**Protein changes after P3H1 knockdown in human PANC-1 pancreatic cancer cells**

PANC-1 is a KRAS-mutant human pancreatic ductal adenocarcinoma cell line. Prolyl 3-hydroxylase 1 (P3H1) hydroxylates proline in collagen within the endoplasmic reticulum, as part of a complex with CRTAP and cyclophilin B. Here P3H1 was silenced with two independent siRNAs and compared with a non-targeting control siRNA, using data-independent acquisition proteomics of whole-cell lysates.

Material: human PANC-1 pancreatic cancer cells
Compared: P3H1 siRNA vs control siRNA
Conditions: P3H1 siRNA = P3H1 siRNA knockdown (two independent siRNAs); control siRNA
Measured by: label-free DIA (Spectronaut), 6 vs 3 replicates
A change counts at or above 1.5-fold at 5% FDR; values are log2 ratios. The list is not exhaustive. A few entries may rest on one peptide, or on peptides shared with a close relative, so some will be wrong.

Of 6559 proteins compared, 22 were higher and 20 lower in “P3H1 siRNA” than in “control siRNA”.

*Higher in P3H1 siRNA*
Opioid growth factor receptor (OGFR) [Q9NZT2]; +1.9, 6/6 agree, q=0.04
G protein-regulated inducer of neurite outgrowth 1 (GPRIN1) [Q7Z2K8]; +1.9, 6/6 agree, q=0.04
Protein bicaudal D homolog 2 (BICD2) [Q8TD16]; +1.8, 6/6 agree, q=0.04
Syntaxin-12 (STX12) [Q86Y82]; +1.4, 6/6 agree, q=0.01
Metastasis-associated protein MTA1 (MTA1) [Q13330]; +1.4, 6/6 agree, q=0.04
Caspase-7 (CASP7) [P55210]; +1.3, 6/6 agree, q=0.05
Cyclin-dependent kinase 6 (CDK6) [Q00534]; +1.3, 6/6 agree, q=0.02
AN1-type zinc finger protein 1 (ZFAND1) [Q8TCF1]; +1.3, 6/6 agree, q=0.05
Ferritin heavy chain (FTH1) [P02794]; +1.1, 6/6 agree, q=0.01
Probable ATP-dependent RNA helicase DDX43 (DDX43) [Q9NXZ2]; +1.1, 6/6 agree, q=0.01
TBC1 domain family member 10B (TBC1D10B) [Q4KMP7]; +1.1, 6/6 agree, q=0.05
Splicing factor C9orf78 (C9orf78) [Q9NZ63]; +1.1, 6/6 agree, q=0.04
Ferritin light chain (FTL) [P02792]; +1.1, 6/6 agree, q=0.02
Hepatoma-derived growth factor-related protein 2 (HDGFL2) [Q7Z4V5]; +1.0, 6/6 agree, q=0.04
U4/U6.U5 tri-snRNP-associated protein 1 (SART1) [O43290]; +0.9, 6/6 agree, q=0.04
Alpha-endosulfine (ENSA) [O43768]; +0.8, 6/6 agree, q=0.04
Ubiquitin-protein ligase E3A (UBE3A) [Q05086]; +0.8, 6/6 agree, q=0.04
Mitochondrial inner membrane m-AAA protease component AFG3L2 (AFG3L2) [Q9Y4W6]; +0.8, 6/6 agree, q=0.02
LRP chaperone MESD (MESD) [Q14696]; +0.7, 6/6 agree, q=0.04
Density-regulated protein (DENR) [O43583]; +0.7, 6/6 agree, q=0.05
Afadin (AFDN) [P55196]; +0.6, 6/6 agree, q=0.04
cAMP-dependent protein kinase type II-alpha regulatory subunit (PRKAR2A) [P13861]; +0.6, 6/6 agree, q=0.04

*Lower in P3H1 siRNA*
Fibronectin type III domain-containing protein 3B (FNDC3B) [Q53EP0]; -2.0, 6/6 agree, q=0.01
Ubiquitin-conjugating enzyme E2 T (UBE2T) [Q9NPD8]; -1.7, 6/6 agree, q=0.05
Prolyl 3-hydroxylase 1 (P3H1) [Q32P28]; -1.6, 6/6 agree, q=0.04
Serine/threonine-protein kinase PLK1 (PLK1) [P53350]; -1.2, 6/6 agree, q=0.01
Plasminogen activator inhibitor 1 (SERPINE1) [P05121]; -1.2, 6/6 agree, q=0.04
Kelch-like ECH-associated protein 1 (KEAP1) [Q14145]; -1.0, 6/6 agree, q=0.04
Sphingosine-1-phosphate phosphatase 1 (SGPP1) [Q9BX95]; -1.0, 6/6 agree, q=0.05
Tight junction protein 2 (TJP2) [Q9UDY2]; -0.9, 6/6 agree, q=0.03
Cartilage-associated protein (CRTAP) [O75718]; -0.9, 6/6 agree, q=0.04
Integrin beta-5 (ITGB5) [P18084]; -0.9, 6/6 agree, q=0.04
CMP-N-acetylneuraminate-beta-galactosamide-alpha-2,3-sialyltransferase 1 (ST3GAL1) [Q11201]; -0.8, 6/6 agree, q=0.05
Protein DDI1 homolog 2 (DDI2) [Q5TDH0]; -0.8, 6/6 agree, q=0.05
Spectrin beta chain, non-erythrocytic 1 (SPTBN1) [Q01082]; -0.8, 6/6 agree, q=0.01
Spectrin alpha chain, non-erythrocytic 1 (SPTAN1) [Q13813]; -0.8, 6/6 agree, q=0.01
Dynamin-binding protein (DNMBP) [Q6XZF7]; -0.8, 6/6 agree, q=0.04
Cytoplasmic dynein 1 light intermediate chain 2 (DYNC1LI2) [O43237]; -0.8, 6/6 agree, q=0.05
Lymphokine-activated killer T-cell-originated protein kinase (PBK) [Q96KB5]; -0.7, 6/6 agree, q=0.04
Triple functional domain protein (TRIO) [O75962]; -0.7, 6/6 agree, q=0.04
Nibrin (NBN) [O60934]; -0.6, 6/6 agree, q=0.04
Basigin (BSG) [P35613]; -0.6, 6/6 agree, q=0.05

P3H1 falls about threefold and its complex partner CRTAP is also lower. Among the decreases are the mitotic kinases PLK1 and PBK and the ubiquitin-conjugating enzyme UBE2T, while ferritin heavy and light chains roughly double. As with any siRNA experiment, some changes may be off-target effects.